Title: Mus musculus Signal peptidase complex catalytic subunit SEC11C (Sec11c)

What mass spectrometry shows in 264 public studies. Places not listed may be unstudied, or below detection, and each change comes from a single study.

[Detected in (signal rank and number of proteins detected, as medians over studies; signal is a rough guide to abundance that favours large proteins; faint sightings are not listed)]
- pancreas [#210 of 4800 (4 studies, 140 to 800)]
- Paneth cells (Mus musculus with Salmonella enterica) [#210 of 4600 (1 study)]
- Paneth cells [#220 of 4600 (1 study)]
- MIN6 cells [#430 of 8300 (1 study)]
- intestinal crypt (Paneth cell-enriched) [#240 of 1000 (1 study)]
- pancreatic islets [#590 of 5500 (7 studies, 440 to 2100)]
- lacrimal gland [#340 of 1500 (1 study)]
- γδT17 cells [#760 of 6100 (1 study)]
- small intestine [#940 of 6900 (1 study)]
- hematopoietic progenitor cells [#1000 of 6600 (1 study)]
- intestinal epithelial cells [#1200 of 7300 (1 study)]
- J774A.1 cells [#1200 of 5900 (1 study)]
- ileum [#990 of 3600 (2 studies, 770 to 1200)]
- submandibular gland [#1000 of 3900 (1 study)]
- prostate [#960 of 3100 (2 studies, 760 to 1200)]
- leukemia stem cells [#1400 of 6100 (2 studies, 1300 to 1400)]
- BMA3.1A7 cells [#1300 of 5500 (1 study)]
- spleen [#1600 of 7500 (9 studies, middle half 1400 to 2700)]
- intestine [#1700 of 8000 (1 study)]
- peritoneal macrophages [#1600 of 6800 (1 study)]
- cultured microglia [#1700 of 7000 (1 study)]
- ileum (Mus musculus with Schistosoma mansoni) [#670 of 1100 (1 study)]
- Hoxb8-derived neutrophils [#1300 of 3900 (1 study)]
- proximal colon [#1600 of 5900 (1 study)]
- colon [#1600 of 5700 (6 studies, 1300 to 1700)]
- immortalized bone marrow-derived macrophages [#1600 of 5700 (2 studies, 1500 to 1700)]
- small intestine epithelium [#1400 of 4200 (2 studies, 500 to 2300)]
- liver-recruited macrophages [#1500 of 4600 (1 study)]
- marginal zone B cells [#1600 of 4900 (1 study)]
- splenic marginal zone B cells [#1600 of 4900 (1 study)]
- calvaria [#1500 of 4600 (1 study)]
- RAW264.7 cells [#1600 of 5100 (4 studies, 1100 to 2900)]
- forebrain excitatory neurons [#1600 of 4700 (1 study)]
- primary neurons [#2300 of 9200 (1 study)]
- sublingual gland [#1500 of 3900 (1 study)]
- distal colon [#1800 of 6000 (1 study)]
- spinal cord macrophages [#2200 of 8400 (1 study)]
- lineage-negative bone marrow cells [#1500 of 4000 (1 study)]
- blood basophils [#1500 of 3700 (1 study)]
- bone marrow-derived dendritic cells (Mus musculus with Murine coronavirus) [#1200 of 2600 (1 study)]
- stomach [#2200 of 7700 (3 studies, 1300 to 3000)]
- AML cells [#1900 of 5600 (1 study)]
- splenic red pulp macrophages [#2000 of 6400 (1 study)]
- hippocampal neurons [#2200 of 7300 (2 studies, 1300 to 3100)]
- mast cells [#2100 of 6600 (1 study)]
- Hoxb8 progenitor cells [#1800 of 4800 (1 study)]
- microglia [#2100 of 6100 (8 studies, middle half 1900 to 2900)]
- alveolar macrophages [#1700 of 4000 (1 study)]
- bone marrow [#2300 of 7600 (2 studies, 2000 to 2700)]
- bone marrow neutrophils [#1700 of 4000 (3 studies, 1200 to 2200)]
- thymus [#2400 of 7900 (2 studies, 2400 to 2500)]
- Neuro-2a cells [#2300 of 7200 (2 studies, 2000 to 2700)]
- spleen B cells [#2100 of 5900 (2 studies, 1900 to 2300)]
- mini-oocytes [#2100 of 6000 (1 study)]
- pelvis [#2200 of 6100 (1 study)]
- forearm bone [#2300 of 6400 (1 study)]
- blood myeloid cells [#2200 of 6000 (1 study)]
- bone marrow-derived dendritic cells [#1600 of 2900 (2 studies, 1200 to 1900)]
- jejunum [#2100 of 5400 (3 studies, 1000 to 3500)]
- CD4+ T cells [#2500 of 7100 (6 studies, 1500 to 3700)]
- cerebellum [#2300 of 6300 (4 studies, 430 to 3400)]
- dorsal root ganglion [#2800 of 8800 (2 studies, 2500 to 3100)]
- cytotoxic T cells [#2400 of 6600 (5 studies, 2100 to 2600)]
- Hoxb8-FL cells [#1500 of 2600 (1 study)]
- spinal cord neural stem cells [#2200 of 5400 (1 study)]
- oocytes [#2200 of 4800 (2 studies, 2000 to 2400)]
- osteoclasts [#1800 of 3400 (1 study)]
- femur [#2500 of 6200 (1 study)]
- T cells [#2500 of 6100 (3 studies, 1500 to 3400)]
- immortalized macrophages [#2300 of 4900 (1 study)]
- gastric epithelial cells [#2200 of 4400 (1 study)]
- C2C12 myotubes [#2400 of 5300 (2 studies, 1300 to 3600)]
- BV-2 cells [#2600 of 6200 (3 studies, 2200 to 3800)]
- Ba/F3 cells [#2500 of 5300 (2 studies, 1900 to 3000)]
- bone marrow-derived macrophages [#2700 of 6300 (6 studies, 1200 to 3300)]
- synovial fluid cells [#1900 of 3100 (1 study)]
- IMG microglial cells [#3000 of 7700 (2 studies, 2400 to 3600)]
- sperm [#2400 of 4700 (2 studies, 1100 to 3600)]
- colon epithelial cells [#2600 of 5800 (4 studies, 1200 to 3700)]
- CD8+ T cells [#3000 of 6700 (9 studies, middle half 2600 to 3500)]
- activated B cells [#3200 of 7800 (2 studies, 3000 to 3400)]
- lymph node T cells [#3000 of 7000 (1 study)]
- neural retina [#2900 of 6200 (2 studies, 2500 to 3200)]
- Th2 cells [#3100 of 7200 (2 studies, 2900 to 3300)]
- MutuDC cells [#2900 of 6400 (1 study)]
- astrocytes [#3100 of 6800 (2 studies, 2900 to 3200)]
- bone marrow monocytes [#2400 of 4100 (1 study)]
- hypothalamus [#3000 of 6700 (4 studies, 2300 to 3500)]
- T-cell blasts [#2500 of 4100 (1 study)]
- bone marrow inflammatory monocytes [#3100 of 6700 (1 study)]
- lung fibroblasts [#3300 of 7100 (1 study)]
- blood progenitor cells [#3600 of 8300 (1 study)]
- Hepa 1-6 cells [#3100 of 6100 (2 studies, 800 to 5400)]
- hippocampus [#3200 of 6300 (16 studies, middle half 2100 to 3400)]
- colon (Mus musculus with Citrobacter rodentium) [#2800 of 4700 (1 study)]
- NIH-3T3 cells [#3300 of 6800 (1 study)]
- cortical neurons [#3200 of 6500 (4 studies, 1900 to 4100)]
- gonadal white adipocytes [#3500 of 7600 (1 study)]
- lung neutrophils [#2500 of 3800 (1 study)]
- colon epithelium (Mus musculus with Citrobacter rodentium) [#3200 of 6300 (1 study)]
- B cells [#3200 of 6000 (1 study)]
- cortical cultures (Mus musculus with Human alphaherpesvirus 1) [#2600 of 4100 (1 study)]
- cortical cultures [#2700 of 4200 (1 study)]
- brain endothelial cells [#3300 of 6400 (2 studies, 2700 to 3800)]
- hippocampal CA pyramidal cell layer [#2500 of 3800 (1 study)]
- preosteoclasts [#3100 of 5600 (1 study)]
- full-grown oocytes [#2700 of 4200 (1 study)]
- brain [#3400 of 6700 (20 studies, middle half 2900 to 4100)]
- cortex [#3500 of 6700 (1 study)]
- GT1-7 cells [#2600 of 3700 (1 study)]
- retina [#3300 of 6100 (5 studies, 3000 to 3500)]
- nucleus pulposus [#2800 of 4300 (1 study)]
- calvarial osteoblasts [#3000 of 4800 (1 study)]
- intestinal organoids [#3100 of 5300 (2 studies, 2900 to 3400)]
- bone marrow pro/pre-B cells [#2800 of 4200 (1 study)]
- lung tumor [#3300 of 5500 (1 study)]
- natural killer cells [#3000 of 4600 (1 study)]
- cerebral cortex [#3700 of 7000 (5 studies, 1500 to 4500)]
- spinal cord stem cell cultures [#3100 of 4900 (1 study)]
- B16 cells [#3300 of 5600 (1 study)]
- B16-F10 cells [#3900 of 7400 (1 study)]
- activated splenocytes [#3300 of 5000 (1 study)]
- peritoneal exudate cells [#3200 of 4700 (1 study)]
- visceral adipose tissue [#4500 of 8700 (1 study)]
- thalamus [#4500 of 8800 (1 study)]
- subcutaneous adipose tissue [#4500 of 8700 (1 study)]
- liver [#4200 of 7200 (15 studies, middle half 3700 to 4400)]
- large intestine [#4200 of 7300 (1 study)]
- epididymal white adipose tissue [#3900 of 6200 (3 studies, 2300 to 4000)]
- embryonic fibroblasts [#4300 of 7600 (6 studies, 3200 to 5600)]
- N9 microglia [#3900 of 6300 (1 study)]
- forebrain [#4500 of 7600 (1 study)]
- hepatocytes [#4400 of 7100 (2 studies, 4200 to 4600)]
- lung [#4700 of 8200 (4 studies, 3500 to 4900)]
- striatum [#4700 of 7800 (3 studies, 3200 to 5000)]
- Th17 cells [#4100 of 6000 (1 study)]
- brown adipose tissue [#4200 of 6100 (3 studies, 2400 to 5300)]
- prefrontal cortex [#4200 of 6200 (1 study)]
- embryonic stem cells [#4600 of 7200 (3 studies, 3900 to 4800)]
- paw skin [#4700 of 6900 (2 studies, 4300 to 5000)]
- fibroblasts [#5500 of 7900 (1 study)]
- kidney [#6000 of 9000 (2 studies, 5000 to 7000)]
- testis [#6500 of 9600 (2 studies, 6000 to 7100)]

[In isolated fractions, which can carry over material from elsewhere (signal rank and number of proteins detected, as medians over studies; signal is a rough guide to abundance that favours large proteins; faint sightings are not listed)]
- bone marrow, membranes [#450 of 8500 (1 study)]
- J774 macrophages, light membranes [#520 of 3100 (1 study)]
- spleen, integral membranes [#530 of 2200 (1 study)]

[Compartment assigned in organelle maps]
- endoplasmic reticulum and golgi apparatus [E14TG2a cells]

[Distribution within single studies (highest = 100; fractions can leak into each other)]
- intestinal crypt (Paneth cell-enriched) 100, intestinal smooth muscle 12, intestinal villus 10
- brain 100, liver 87, kidney 25
- stomach 100, bone marrow 70, small intestine 61, spleen 45, down to gonadal adipose tissue 28
- dorsal root ganglion 100, dorsal spinal cord 90, paw skin 51
- fractions of 4T1 cells: motile vesicles 100, blebbisomes 60, 2800 g pellet 58, large extracellular vesicles 17, down to small extracellular vesicles 3

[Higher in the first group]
- CD19+ B cells sorted from lymph nodes of adult C57BL/6 mice | LPS and IL-4 (24 h) vs naive | 1.6-fold (n=3)
- splenic CD23+ B cells from mice, purified and stimulated in vitro | TLR9 ligand added vs none, in wild-type B cells stimulated with anti-IgM and anti-CD40 | 1.5-fold (n=4)
- splenic CD23+ B cells from mice, purified and stimulated in vitro | TLR9 ligand added vs none, in Rock1 knockout B cells stimulated with anti-IgM and anti-CD40 | 1.5-fold (n=4)
- B cells purified from lymph nodes of adult C57BL/6 mice | anti-CD40 + IL-4 (40 h) vs naive | 1.6-fold (n=3)
- C2C12 mouse myotubes | T-cadherin siRNA vs control siRNA | 1.6-fold (n=4)
- C2C12 mouse myotubes | sorafenib vs DMSO | 1.7-fold (n=3)
- EpCAM+ colonic epithelial cells sorted from distal colon of C57BL/6 mice | wild-type C. rodentium-attached cells (6 dpi) vs uninfected | 1.6-fold (n=3)
- EpCAM+ colonic epithelial cells sorted from distal colon of C57BL/6 mice | CRM12 C. rodentium-attached cells (6 dpi) vs uninfected | 1.6-fold (n=3)
- mouse embryonic fibroblasts and early iPSC colonies during reprogramming with Yamanaka factors | CYLD-deficient vs wild-type, day 3 of reprogramming | 2.1-fold (n=3)
- mouse E14Tg2a embryonic stem cells | 2iL to serum/LIF for 1 day vs 2iL | 2.3-fold (n=3)
- mouse E14Tg2a embryonic stem cells | 2iL to serum/LIF for 3 days vs 2iL | 1.9-fold (n=3)
- mouse E14Tg2a embryonic stem cells | 2iL to serum/LIF for 7 days vs 2iL | 1.5-fold (n=3)
- mouse embryonic stem cell-derived gastruloids | 48 h vs 0 h | 1.7-fold (n=3)
- neutrophils differentiated from mouse Hoxb8 cells for 4 days vs mouse Hoxb8 cell-derived progenitors, before differentiation | day 4 neutrophils vs day 0 progenitors, control cells | 1.7-fold (n=3)
- kidney of mice with hepatocyte-specific Uox deletion and control mice | liver-specific Uox knockout vs control | 3.3-fold (n=6)
- liver of male C57BL/6 mice | CCl4 vs olive oil control | 1.5-fold (n=3)
- livers of adult female mice after 24 h fasting | hepatocyte Tsc1 knockout with RagA GTP vs wild type | 2.2-fold (n=4)
- lung tissue of mice | bleomycin vs saline, in Vcan heterozygous mice | 2.1-fold (n=3)
- cultured primary mouse mast cells | IgE and IL-33 vs untreated | 1.7-fold (n=4)
- cultured primary mouse mast cells | IL-4 and IL-33 vs untreated | 2.2-fold (n=4)
- cultured primary mouse mast cells | IgE, IL-4 and IL-33 vs untreated | 3.1-fold (n=4)
- oocyte-like cells (mini-oocytes) induced in culture from mouse embryonic stem cells vs fully grown oocytes collected from ovaries of mice | 4F mini-oocytes (day 21) vs in vivo fully grown oocytes | 2.4-fold (n=3)
- oocyte-like cells (mini-oocytes) induced in culture from mouse embryonic stem cells vs fully grown oocytes collected from ovaries of mice | 8F mini-oocytes (day 21) vs in vivo fully grown oocytes | 1.7-fold (n=3)
- oocytes isolated from mouse ovaries | postnatal day 5 vs day 2 | 2.2-fold (n=6)
- sorted male germ cells from mouse testis | zygotene vs leptotene spermatocytes | 9.4-fold (n=3)
- in vitro polarised CD4+ T cells from spleen and lymph nodes of mice | HDAC1 knockout vs wild type, under classical Th2 polarisation | 1.3-fold (n=4)

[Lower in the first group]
- mouse E14Tg2a embryonic stem cells | serum/LIF steady state vs 2iL ground state | quantified only in 2iL ground state (n=3)
- paraffin-embedded ileum of female C57BL/6 mice | 7 weeks vs 5 weeks after Schistosoma mansoni infection | 13-fold (n=3)
- liver of male C57BL/6 mice | NPLC0393 vs no NPLC0393, both with CCl4 | 1.6-fold (n=3)
- quiescent primary lung fibroblasts from mice, grown to confluence in culture | 450 mOsm/l medium vs 350 mOsm/l control, both at 37 °C | 1.6-fold (n=2)
- oocytes isolated from mouse ovaries | postnatal day 15 vs day 10 | 2.8-fold (n=6)
- islets of Langerhans from young adult mice | beta-cell Atg7 knockout vs littermate control | 1.4-fold (n=3)
- sorted male germ cells from mouse testis | early pachytene vs zygotene spermatocytes | 7.8-fold (n=3)

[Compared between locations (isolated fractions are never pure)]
- extracellular vesicles from mouse 4T1 breast cancer cells | MoVes vs small EVs | 37-fold higher (n=3)
- extracellular vesicles from mouse 4T1 breast cancer cells | MoVes vs large EVs | 5.2-fold higher (n=3)
- laser-capture microdissected regions of mouse small intestine | crypt region (Paneth cell-enriched) vs villi | 8.9-fold higher (n=3)
- laser-capture microdissected regions of mouse small intestine | crypt region (Paneth cell-enriched) vs smooth muscle | 7.7-fold higher (n=3)
- Mus musculus | kidney vs brain | 4.1-fold lower (n=2)
- Mus musculus nuclear extract | kidney vs liver, ZT7 | 2.3-fold lower (n=3)
- Mus musculus | pDC vs cDC1 | 1.7-fold higher (n=4)
- Mus musculus | pDC vs cDC2 | 1.9-fold higher (n=4)